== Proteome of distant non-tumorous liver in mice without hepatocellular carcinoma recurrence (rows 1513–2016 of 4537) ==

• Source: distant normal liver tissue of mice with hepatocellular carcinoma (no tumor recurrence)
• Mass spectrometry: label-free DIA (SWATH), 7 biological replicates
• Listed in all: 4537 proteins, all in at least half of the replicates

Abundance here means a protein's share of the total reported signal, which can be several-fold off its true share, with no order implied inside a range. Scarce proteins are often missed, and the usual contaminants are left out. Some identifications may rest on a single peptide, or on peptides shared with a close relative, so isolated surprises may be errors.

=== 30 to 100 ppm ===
• Aarsd1
• Abca6
• Abcc2
• Abcc3
• Abcc6
• Abcf1
• Acad12
• Acot12
• Acot4
• Acp6
• Actr1a
• Adh4
• Adss2
• Agpat2
• Agt
• Aimp2
• Akr1e2
• Aldh16a1
• Alg5
• Alyref
• Anapc1
• Anxa11
• Anxa3
• Aox1
• Ap1g1
• Ap2a1
• Api5
• Apoo
• Aprt
• Aqp9
• Arfgap2
• Arl6ip5
• Arl8a
• Arpc1b
• Arpc5l
• Arpp19
• Aspscr1
• Atad1
• Atg7
• Atl3
• Atp1b3
• Atp6v1b2
• Atp6v1e1
• Atp6v1h
• Bag6
• Bax
• Bche
• Blmh
• Blvra
• Bnip1
• Bpgm
• C4bpa
• C5
• C8g
• C9
• Ca14
• Ca8
• Capn2
• Capns1
• Capza1
• Casp3
• Casp8
• Cast
• Cbx3
• Ccdc25
• Cd1d1
• Cd2ap
• Cd36
• Cd38
• Cdh2
• Cdipt
• Cdk16
• Cds2
• Celf1
• Cep112
• Ces1h
• Cfh
• Chp1
• Clic4
• Clint1
• Cmah
• Cmas
• Cmpk2
• Cnn3
• Coa3
• Coa7
• Col18a1
• Cops2
• Cops4
• Cops7a
• Coq7
• Cpn1
• Cpn2
• Cpne1
• Cpped1
• Cpsf6
• Creld1
• Creld2
• Crk
• Cryl1
• Csde1
• Csk
• Cstb
• Ctsa
• Ctsf
• Cul3
• Cutc
• Cyb5b
• Cyp4b1
• Czib
• Dag1
• Dcps
• Ddrgk1
• Ddx17
• Ddx19a
• Ddx21
• Ddx6
• Dera
• Dhrs11
• Dhrs3
• Dnajc19
• Dpm1
• Dpysl2
• Drg2
• Dvl3
• Dync1i2
• Dync1li1
• Ebpl
• Ece1
• Ecm1
• Efhd2
• Efl1
• Eftud2
• Ei24
• Eif1ax
• Eif2b3
• Eif2b4
• Eif3g
• Eif3i
• Eif3k
• Eif3l
• Eif4a3
• Eif4g2
• Eif5b
• Elmod2
• Eloc
• Emc2
• Emc7
• Emc8
• Epb41l2
• Eppk1
• Ermp1
• Esyt1
• Etfrf1
• Etnk2
• Etnppl
• Ewsr1
• Fads2
• Fads6
• FAM120A
• Fam210a
• Fkbp5
• Fkbp8
• Flad1
• Flot2
• Fxr1
• G3bp1
• G3bp2
• G6pdx
• Gadl1
• Gale
• Gba1
• Gch1
• Gchfr
• Gda
• Gdi1
• Gfer
• Gfm1
• Ggt5
• Ghitm
• Gimap4
• Glb1
• Gltpd2
• Gnas
• Gng5
• Gnpnat1
• Gns
• Gopc
• Gorasp2
• Gpam
• Gps1
• Gpx4
• Grb14
• Gusb
• Gyg1
• Hdac7
• Hdhd5
• Hebp1
• Hexb
• Hmox2
• Hnrnpul2
• Hp1bp3
• Hras
• Hsd17b6
• Hsd3b7
• Hsdl2
• Hspa4l
• Hspb8
• Hsph1
• Huwe1
• Ifi35
• Igh
• Ighg1
• Iglv2
• Il1rap
• Ilk
• Ilvbl
• Iscu
• Ist1
• Itga1
• Itih1
• Jup
• Kdm1a
• Kras
• Lancl1
• Larp1
• Larp4
• Larp4b
• Ldhb
• Lin7a
• Lmf1
• Lmnb1
• Lmnb2
• Lpp
• Lrba
• Lrrc47
• Lsm3
• Lsr
• Lss
• Lyrm4
• Macrod1
• Magt1
• Man1a1
• Man2b1
• Manbal
• Maoa
• Map2k3
• Mapk1
• Mapk14
• Mapk3
• Mapre1
• Mat2b
• Mavs
• Mcee
• Mcfd2
• Mcm5
• Mdp1
• Mfn2
• Mgll
• Mien1
• Minpp1
• Mov10
• Mri1
• Mrpl10
• Mrpl11
• Mrpl24
• Mrps15
• Mrps22
• Mrps27
• Mrps30
• Mrps31
• Mtap
• Mtfp1
• Mtnd1
• Mtpn
• Mtx2
• Mvk
• Mybbp1a
• Myg1
• Myh7b
• Naglu
• Nags
• Nans
• Nasp
• Nat8
• Ncstn
• Ndufa8
• Ndufaf4
• Necap1
• Nedd4
• Nedd8
• Nfs1
• Nif3l1
• Nme3
• Nomo1
• Npepl1
• Npepps
• Nploc4
• Nrdc
• Nsf
• Nub1
• Nudc
• Nudt21
• Nup93
• Ociad1
• Opa3
• Ormdl2
• Ostf1
• OTTMUSWSBG00059284
• Pabpc4
• Pafah2
• Pak2
• Pam16
• Parva
• Pcm1
• Pcmt1
• Pcnp
• Pdcd6
• Pdk2
• Pdlim1
• Pepd
• Pex1
• Pex16
• Pex19
• Pex26
• Pex5
• Pfas
• Pfdn2
• Pfkl
• Pgghg
• Phkb
• Phpt1
• Phyhd1
• Pitpna
• Plaa
• Plbd2
• Plin3
• Plpp3
• Pmpcb
• Pon2
• Ppat
• Ppif
• Ppm1a
• Ppm1b
• Ppm1f
• Ppox
• Ppp1ca
• Ppp1r21
• Ppp1r7
• Ppp5c
• Ppt1
• Preb
• Prkaa2
• Prkag1
• Psip1
• Psmb10
• Psmb8
• Psme3
• Ptcd3
• Ptpa
• Ptpn11
• Ptpn6
• Ptrh2
• Q5EBG8, Uncharacterized protein C1orf50 homolog
• Q9Z190, Prn-P
• QNG1
• Rab2a
• Rab35
• Rab5a
• Rab5b
• Rab6b
• Rabggta
• Rad50
• Ranbp1
• Rap2c
• Rasgrf1
• Rbbp7
• Rbm27
• Rbm39
• Rbmx
• Rbmxl1
• Rbpms
• Rdh16
• Retsat
• Rex1bd
• Rexo2
• Rigi
• Rilp
• Rmdn1
• Rmdn2
• Rnpep
• Rnps1
• Rpl39
• Rplp1
• Rps27
• Rras2
• Rtn4
• Rtn4ip1
• Rufy1
• Ruvbl1
• Ruvbl2
• Sae1
• Sap18
• Sar1a
• Sat2
• Scamp3
• Scly
• Sdr39u1
• Sec13
• Sec24c
• Sec24d
• Sec62
• Sephs1
• Serpinb6
• Serpinb9
• Serpind1
• Serpinh1
• Sf3b1
• Sf3b2
• Sf3b3
• Sfxn2
• Sgta
• Skp1
• Slc16a1
• Slc22a18
• Slc25a23
• Slc25a45
• Slc29a1
• Slc38a4
• Slc6a12
• Slirp
• Smap2
• Snap23
• Snca
• Snx6
• Son
• Sorbs1
• Sorbs2
• Spta1
• Srd5a1
• Srp14
• Srp68
• Srp72
• Srsf5
• Stard5
• Stau1
• Strap
• Stx12
• Stxbp4
• Sub1
• Surf1
• Synj2bp
• Taco1
• Taok3
• Tbca
• Tbp
• Tfam
• Tfr2
• Thbs1
• Thrap3
• Thtpa
• Tial1
• Timm50
• Tiprl
• Tjp1
• Tm7sf2
• Tm9sf2
• Tmed7
• Tmem109
• Tmem135
• Tmem14c
• Tomm20
• Tomm5
• Top2b
• Tor1aip2
• Tpd52l2
• Tram1
• Ttc21b
• Ttc39c
• Ube2i
• Ube2l3
• Ube2l6
• Ube2m
• Ube3a
• Ubl5
• Ubxn1
• Uchl3
• Ufd1
• Ufl1
• Uqcr11
• Usp14
• Vamp4
• Vma21
• Vps25
• Vps4b
• Vta1
• Wasf2
• Wasl
• Xpnpep1
• Yipf3
• Yipf6
• Yme1l1
• Zc3h15
• Zfp42